Yarrowia lipolytica W29 proteome at 50 h versus 8 h of culture (rows 1–111 of 1333)

Wild-type Yarrowia lipolytica W29 was grown in a time-course culture to study how metabolism changes as cells move towards lipid accumulation. Cells at 50 h are compared with cells at 8 h. Whole-cell soluble proteins were quantified with TMTpro isobaric tags.

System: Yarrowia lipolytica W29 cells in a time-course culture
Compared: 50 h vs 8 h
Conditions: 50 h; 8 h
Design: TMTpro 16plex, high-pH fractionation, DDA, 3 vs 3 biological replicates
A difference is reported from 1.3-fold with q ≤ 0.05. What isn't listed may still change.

Of 4140 proteins compared, 672 were higher and 661 lower in “50 h” than in “8 h”.

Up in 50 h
YALI_ATCC20460_F010290.1 (Note:Similar to VMA3 V-type proton ATPase subunit c (Candida tropicalis)): 6.4×; YALI_ATCC20460_C007550.1 (Note:Similar to PHO2 Acid phosphatase (Yarrowia lipolytica (strain CLIB 122 / E 150))): 6.1×; YALI_ATCC20460_E007020.1 (Note:Protein of unknown function): 5.9×; YALI_ATCC20460_C007720.1 (Note:Similar to CTR1 Copper transport protein CTR1 (Candida albicans (strain SC5314 / ATCC MYA-2876))): 5.8×; YALI_ATCC20460_D001360.1 (Note:Similar to PHO2 Acid phosphatase (Yarrowia lipolytica (strain CLIB 122 / E 150))): 4.8×; YALI_ATCC20460_E006500.1 (Note:Similar to CTR2 Copper transport protein CTR2 (Saccharomyces cerevisiae (strain ATCC 204508 / S288c))): 4.6×; YALI_ATCC20460_D002620.1 (Note:Similar to ERD2 ER lumen protein-retaining receptor (Kluyveromyces lactis (strain ATCC 8585 / CBS 2359 / DSM 70799 / NBRC 1267 / NRRL Y-1140 / WM37))): 4.4×; YALI_ATCC20460_C004800.1 (Note:Protein of unknown function): 4.2×; YALI_ATCC20460_F004980.1 (Note:Similar to CPY1 Carboxypeptidase Y (Candida albicans)): 3.9×; YALI_ATCC20460_B002030.1 (Note:Similar to TMBIM4 Protein lifeguard 4 (Homo sapiens)): 3.8×; ATG22 (Note:Similar to ATG22 Autophagy-related protein 22 (Yarrowia lipolytica (strain CLIB 122 / E 150))): 3.8×; YALI_ATCC20460_B003400.1 (Note:Protein of unknown function): 3.6×.
YALI_ATCC20460_F010260.1 (Note:Similar to rcf2 Respiratory supercomplex factor 2 homolog C1565.01 (Schizosaccharomyces pombe (strain 972 / ATCC 24843))): 3.6×; YALI_ATCC20460_F008300.1 (Note:Similar to MYCTH_2316753 ADP/ATP translocase (Thermothelomyces thermophilus (strain ATCC 42464 / BCRC 31852 / DSM 1799))): 3.6×; YALI_ATCC20460_E012350.1 (Note:Protein of unknown function): 3.6×; YALI_ATCC20460_B007490.1 (Note:Protein of unknown function): 3.5×; YALI_ATCC20460_D003090.1 (Note:Protein of unknown function): 3.5×; YALI_ATCC20460_C001740.1 (Note:Protein of unknown function): 3.2×; YALI_ATCC20460_A000370.1 (Note:Similar to ZRT3 Zinc-regulated transporter 3 (Saccharomyces cerevisiae (strain ATCC 204508 / S288c))): 3.2×; YALI_ATCC20460_C004870.1 (Note:Similar to NCE102 Non-classical export protein 102 (Candida albicans (strain SC5314 / ATCC MYA-2876))): 3.2×; YALI_ATCC20460_C000320.1 (Note:Similar to CPY1 Carboxypeptidase Y (Candida albicans)): 3.1×; YALI_ATCC20460_F002880.1 (Note:Similar to ARE2 Sterol O-acyltransferase 2 (Candida albicans)): 3×; YALI_ATCC20460_C006390.1 (Note:Similar to SOD Superoxide dismutase): 2.9×; YALI_ATCC20460_F009600.1 (Note:Protein of unknown function): 2.9×.
YALI_ATCC20460_D009750.1 (Note:Protein of unknown function): 2.9×; EXG1 (Note:Similar to EXG1 Glucan 1,3-beta-glucosidase (Yarrowia lipolytica (strain CLIB 122 / E 150))): 2.9×; YALI_ATCC20460_B008630.1 (Note:Similar to YBR241C Probable metabolite transport protein YBR241C (Saccharomyces cerevisiae (strain ATCC 204508 / S288c))): 2.8×; YALI_ATCC20460_F008810.1 (Note:Protein of unknown function): 2.8×; YALI_ATCC20460_D003490.1 (Note:Similar to CHO1 CDP-diacylglycerol--serine O-phosphatidyltransferase (Saccharomyces cerevisiae (strain ATCC 204508 / S288c))): 2.8×; YALI_ATCC20460_C008990.1 (Note:Protein of unknown function): 2.8×; YALI_ATCC20460_F002560.1 (Note:Similar to LAP3 Cysteine proteinase 1, mitochondrial (Saccharomyces cerevisiae (strain JAY291))): 2.8×; GWT1 (Note:Similar to GWT1 GPI-anchored wall transfer protein 1 (Yarrowia lipolytica (strain CLIB 122 / E 150))): 2.8×; YALI_ATCC20460_D006660.1 (Note:Similar to pmp3 Plasma membrane proteolipid 3 (Schizosaccharomyces pombe (strain 972 / ATCC 24843))): 2.8×; YALI_ATCC20460_F000530.1 (Note:Similar to AQY2 Aquaporin-2 (Saccharomyces cerevisiae)): 2.7×; YALI_ATCC20460_F009700.1 (Note:Similar to vsb1 Vacuolar basic amino acid transporter vsb1 (Schizosaccharomyces pombe (strain 972 / ATCC 24843))): 2.7×; YALI_ATCC20460_D011000.1 (Note:Similar to SMF3 Iron transporter SMF3 (Saccharomyces cerevisiae (strain ATCC 204508 / S288c))): 2.6×.
YALI_ATCC20460_B000230.1 (Note:Protein of unknown function): 2.6×; YALI_ATCC20460_F008850.1 (Note:Similar to SPAC19G12.05 Uncharacterized mitochondrial carrier C19G12.05 (Schizosaccharomyces pombe (strain 972 / ATCC 24843))): 2.6×; YALI_ATCC20460_C008180.1 (Note:Similar to Ano10 Anoctamin-10 (Mus musculus)): 2.6×; YALI_ATCC20460_F012430.1 (Note:Protein of unknown function): 2.6×; YALI_ATCC20460_E001750.1 (Note:Similar to YJR124C Uncharacterized membrane protein YJR124C (Saccharomyces cerevisiae (strain ATCC 204508 / S288c))): 2.6×; YALI_ATCC20460_A006290.1 (Note:Similar to mug191 Meiotically up-regulated gene 191 protein (Schizosaccharomyces pombe (strain 972 / ATCC 24843))): 2.6×; YALI_ATCC20460_E005040.1 (Note:Similar to GPI13 GPI ethanolamine phosphate transferase 3 (Eremothecium gossypii (strain ATCC 10895 / CBS 109.51 / FGSC 9923 / NRRL Y-1056))): 2.6×; YALI_ATCC20460_E007940.1 (Note:Similar to OPT2 Oligopeptide transporter 2 (Saccharomyces cerevisiae (strain ATCC 204508 / S288c))): 2.5×; YALI_ATCC20460_E000960.1 (Note:Protein of unknown function): 2.5×; YALI_ATCC20460_A000500.1 (Note:Protein of unknown function): 2.5×; YALI_ATCC20460_A000170.1 (Note:Protein of unknown function): 2.5×; YALI_ATCC20460_F002980.1 (Note:Similar to criB MFS-type transporter criB (Aspergillus cristatus)): 2.5×.
YALI_ATCC20460_C006820.1 (Note:Similar to DDB_G0274527 Zinc-regulated GTPase metalloprotein activator 1 (Dictyostelium discoideum)): 2.5×; YALI_ATCC20460_E010600.1 (Note:Similar to YET3 Endoplasmic reticulum transmembrane protein 3 (Saccharomyces cerevisiae (strain ATCC 204508 / S288c))): 2.5×; YALI_ATCC20460_F008050.1 (Note:Similar to SPBC1347.09 Uncharacterized methyltransferase C1347.09 (Schizosaccharomyces pombe (strain 972 / ATCC 24843))): 2.4×; YALI_ATCC20460_E005930.1 (Note:Similar to FMDH Formate dehydrogenase (Pichia angusta)): 2.4×; YALI_ATCC20460_A006880.1 (Note:Similar to PHO84 Inorganic phosphate transporter PHO84 (Saccharomyces cerevisiae (strain ATCC 204508 / S288c))): 2.4×; YALI_ATCC20460_A005320.1 (Note:Similar to ALG8 Dolichyl pyrophosphate Glc1Man9GlcNAc2 alpha-1,3-glucosyltransferase (Saccharomyces cerevisiae (strain ATCC 204508 / S288c))): 2.4×; YALI_ATCC20460_B004140.1 (Note:Similar to YHM2 Citrate/oxoglutarate carrier protein (Saccharomyces cerevisiae (strain ATCC 204508 / S288c))): 2.4×.

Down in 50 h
YALI_ATCC20460_A006920.1 (Note:Similar to btcD Alpha-ketoglutarate-dependent dioxygenase btcD (Neocamarosporium betae)): 13×; SOD1 (Note:Similar to SOD1 Superoxide dismutase): 12×; YALI_ATCC20460_F009660.1 (Note:Similar to JLP1 Alpha-ketoglutarate-dependent sulfonate dioxygenase (Saccharomyces cerevisiae (strain ATCC 204508 / S288c))): 11×; LIP8 (Note:Similar to mdlA Secreted mono- and diacylglycerol lipase A (Penicillium camembertii)): 10×; YALI_ATCC20460_B008890.1 (Note:Similar to YALI0B21846g 4-hydroxyphenylpyruvate dioxygenase (Yarrowia lipolytica (strain CLIB 122 / E 150))): 9.1×; lip2 (Note:Similar to LIH1 Putative lipase LIH1 (Saccharomyces cerevisiae (strain ATCC 204508 / S288c))): 8.2×; XPR2 (Note:Similar to XPR2 Alkaline extracellular protease (Yarrowia lipolytica (strain CLIB 122 / E 150))): 7.6×; YALI_ATCC20460_A003830.1 (Note:Similar to SPBC460.04c Putative alpha-ketoglutarate-dependent sulfonate dioxygenase (Schizosaccharomyces pombe (strain 972 / ATCC 24843))): 7.3×; YALI_ATCC20460_B001490.1 (Note:Similar to MXR1 Peptide methionine sulfoxide reductase (Saccharomyces cerevisiae (strain ATCC 204508 / S288c))): 6.7×; YALI_ATCC20460_D008620.1 (Note:Similar to cnsP Alpha-ketoglutarate-dependent dioxygenase cnsP (Penicillium expansum)): 6×; YALI_ATCC20460_B003340.1 (Note:Similar to RPS29A Small ribosomal subunit protein uS14A (Saccharomyces cerevisiae (strain ATCC 204508 / S288c))): 5.5×; YALI_ATCC20460_B008740.1 (Note:Similar to btcD Alpha-ketoglutarate-dependent dioxygenase btcD (Neocamarosporium betae)): 5.4×; YALI_ATCC20460_D008310.1 (Note:Similar to CCC1 Protein CCC1 (Saccharomyces cerevisiae (strain ATCC 204508 / S288c))): 5×; YALI_ATCC20460_B002450.1 (Note:Similar to OYE2 NADPH dehydrogenase 2 (Saccharomyces cerevisiae (strain ATCC 204508 / S288c))): 4.6×; YALI_ATCC20460_F008390.1 (Note:Similar to BAT2 Branched-chain-amino-acid aminotransferase, cytosolic (Saccharomyces cerevisiae (strain ATCC 204508 / S288c))): 4.6×; YALI_ATCC20460_F004760.1 (Note:Protein of unknown function): 4.4×; YALI_ATCC20460_A004920.1 (Note:Similar to ADH2 Alcohol dehydrogenase 2 (Yarrowia lipolytica (strain CLIB 122 / E 150))): 4×; YALI_ATCC20460_D011360.1 (Note:Similar to hmgA Homogentisate 1,2-dioxygenase hmgA (Aspergillus fumigatus (strain ATCC MYA-4609 / CBS 101355 / FGSC A1100 / Af293))): 4×; YALI_ATCC20460_B008900.1 (Note:Similar to hmgX L-tyrosine degradation gene cluster protein hmgX (Aspergillus fumigatus (strain ATCC MYA-4609 / CBS 101355 / FGSC A1100 / Af293))): 4×; YALI_ATCC20460_D002860.1 (Note:Similar to GRP2 Putative NADPH-dependent methylglyoxal reductase GRP2 (Candida albicans (strain SC5314 / ATCC MYA-2876))): 4×; YALI_ATCC20460_E001070.1 (Note:Protein of unknown function): 4×; YALI_ATCC20460_A006910.1 (Note:Similar to GLY1 Low-specificity L-threonine aldolase (Eremothecium gossypii (strain ATCC 10895 / CBS 109.51 / FGSC 9923 / NRRL Y-1056))): 3.9×; YALI_ATCC20460_B008880.1 (Note:Similar to poxM Cytochrome P450 monooxygenase poxM (Penicillium oxalicum (strain 114-2 / CGMCC 5302))): 3.8×; YALI_ATCC20460_D000520.1 (Note:Similar to OYE2 NADPH dehydrogenase 2 (Saccharomyces cerevisiae (strain ATCC 204508 / S288c))): 3.7×; YALI_ATCC20460_D004980.1 (Note:Protein of unknown function): 3.6×; YALI_ATCC20460_B008280.1 (Note:Similar to RPS19B Small ribosomal subunit protein eS19B (Saccharomyces cerevisiae (strain ATCC 204508 / S288c))): 3.6×; YALI_ATCC20460_D004440.1 (Note:Similar to SPBC18H10.09 Uncharacterized protein C18H10.09 (Schizosaccharomyces pombe (strain 972 / ATCC 24843))): 3.6×; YALI_ATCC20460_B003100.1 (Note:Similar to MET16 Phosphoadenosine phosphosulfate reductase (Saccharomyces cerevisiae (strain ATCC 204508 / S288c))): 3.6×; YALI_ATCC20460_C000110.1 (Note:Similar to YJR096W Uncharacterized oxidoreductase YJR096W (Saccharomyces cerevisiae (strain ATCC 204508 / S288c))): 3.6×.
YALI_ATCC20460_C003820.1 (Note:Similar to AAE7 Acetate/butyrate--CoA ligase AAE7, peroxisomal (Arabidopsis thaliana)): 3.6×; YALI_ATCC20460_D011350.1 (Note:Similar to fahA Fumarylacetoacetase fahA (Aspergillus fumigatus (strain ATCC MYA-4609 / CBS 101355 / FGSC A1100 / Af293))): 3.6×; YALI_ATCC20460_F003580.1 (Note:Similar to SPBC1778.03c NAD-capped RNA hydrolase (Schizosaccharomyces pombe (strain 972 / ATCC 24843))): 3.5×; YALI_ATCC20460_B008310.1 (Note:Protein of unknown function): 3.5×; YALI_ATCC20460_F004160.1 (Note:Similar to FDH1 S-(hydroxymethyl)glutathione dehydrogenase (Candida maltosa)): 3.4×; YALI_ATCC20460_A003380.1 (Note:Similar to RPS7A Small ribosomal subunit protein eS7A (Saccharomyces cerevisiae (strain ATCC 204508 / S288c))): 3.4×; SCP2 (Note:Similar to SCP2 Fatty acid-binding protein (Yarrowia lipolytica (strain CLIB 122 / E 150))): 3.4×; YALI_ATCC20460_C005290.1 (Note:Similar to gar1 D-galacturonate reductase (Hypocrea jecorina)): 3.4×; YALI_ATCC20460_D006520.1 (Note:Similar to KYE1 Enoate reductase 1 (Kluyveromyces lactis (strain ATCC 8585 / CBS 2359 / DSM 70799 / NBRC 1267 / NRRL Y-1140 / WM37))): 3.3×; YALI_ATCC20460_E003260.1 (Note:Similar to CAR1 Arginase (Kluyveromyces lactis (strain ATCC 8585 / CBS 2359 / DSM 70799 / NBRC 1267 / NRRL Y-1140 / WM37))): 3.3×; YALI_ATCC20460_D000700.1 (Note:Similar to YNL134C Uncharacterized protein YNL134C (Saccharomyces cerevisiae (strain ATCC 204508 / S288c))): 3.3×; YALI_ATCC20460_C001970.1 (Note:Similar to RPS28B Small ribosomal subunit protein eS28 (Candida albicans (strain SC5314 / ATCC MYA-2876))): 3.3×; YALI_ATCC20460_F006710.1 (Note:Similar to BOL3 BolA-like protein 3 (Saccharomyces cerevisiae (strain ATCC 204508 / S288c))): 3.2×; YALI_ATCC20460_E006740.1 (Note:Similar to MET10 Sulfite reductase): 3.2×; YALI_ATCC20460_D002300.1 (Note:Similar to rps-14 Small ribosomal subunit protein uS11 (Caenorhabditis elegans)): 3.2×; YALI_ATCC20460_E005320.1 (Note:Similar to MET6 5-methyltetrahydropteroyltriglutamate--homocysteine methyltransferase (Candida albicans (strain SC5314 / ATCC MYA-2876))): 3.1×; YALI_ATCC20460_B005770.1 (Note:Similar to mccA Methylcrotonoyl-CoA carboxylase subunit alpha, mitochondrial (Dictyostelium discoideum)): 3.1×; YALI_ATCC20460_E005910.1 (Note:Protein of unknown function): 3.1×; YALI_ATCC20460_F011310.1 (Note:Similar to hapE 4-hydroxyacetophenone monooxygenase (Pseudomonas fluorescens)): 3×; YALI_ATCC20460_E005270.1 (Note:Similar to IVD Isovaleryl-CoA dehydrogenase, mitochondrial (Arabidopsis thaliana)): 3×; YALI_ATCC20460_F000030.1 (Note:Similar to PSH1 RING finger protein PSH1 (Saccharomyces cerevisiae (strain ATCC 204508 / S288c))): 3×; YALI_ATCC20460_C001710.1 (Note:Protein of unknown function): 2.9×; YALI_ATCC20460_C004200.1 (Note:Protein of unknown function): 2.9×; YALI_ATCC20460_D005700.1 (Note:Similar to RPS21B Small ribosomal subunit protein eS21 (Candida albicans (strain SC5314 / ATCC MYA-2876))): 2.9×; YALI_ATCC20460_E008430.1 (Note:Similar to RPS20 Small ribosomal subunit protein uS10 (Candida albicans (strain SC5314 / ATCC MYA-2876))): 2.9×; YALI_ATCC20460_D006910.1 (Note:Similar to fma1 Methionine aminopeptidase 1 (Schizosaccharomyces pombe (strain 972 / ATCC 24843))): 2.9×; ADH2 (Note:Similar to ADH2 Alcohol dehydrogenase 2 (Yarrowia lipolytica (strain CLIB 122 / E 150))): 2.9×.

Proteins that rise at 50 h include acid phosphatases, vacuolar proteins such as carboxypeptidase Y and the V-ATPase subunit VMA3, the autophagy protein ATG22, copper transporters and the sterol acyltransferase ARE2. Cu/Zn SOD1, several α-ketoglutarate-dependent dioxygenases, secreted lipases and the XPR2 protease fall, and ribosomal proteins are lower overall. Together this fits a late-culture state with reduced growth and nutrient limitation.